LOC100789000 (Actin), Glycine max

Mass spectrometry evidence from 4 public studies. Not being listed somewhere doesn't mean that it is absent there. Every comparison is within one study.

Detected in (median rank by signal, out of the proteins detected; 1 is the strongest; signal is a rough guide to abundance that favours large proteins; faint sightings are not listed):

* root	rank 110 of 5500 (1 study)
* alternative protein food	rank 110 of 4300 (1 study)
* seed	rank 110 of 3500 (1 study)
* radicle	rank 320 of 3100 (1 study)